## G3bp2 (Ras GTPase-activating protein-binding protein 2) in Cricetulus griseus [G3I9F1]

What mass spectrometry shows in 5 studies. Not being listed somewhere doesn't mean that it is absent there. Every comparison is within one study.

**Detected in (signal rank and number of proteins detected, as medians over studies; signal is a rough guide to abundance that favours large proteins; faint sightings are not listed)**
• CHO-K1 cells: rank 500 of 3700 (4 studies, 350 to 520)
• CHO-K1GS cells: rank 700 of 4700 (1 study)
• CHO cells: rank 430 of 1100 (1 study)

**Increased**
• CHO DP-12 cells in fed-batch suspension culture, day 6 | concentrated feed (hyperosmolality) vs control medium addition, day 6 | 1.9x (n=4)
• CHO DP-12 cells in fed-batch suspension culture, day 8 | concentrated feed (hyperosmolality) vs control medium addition, day 8 | 1.8x (n=4)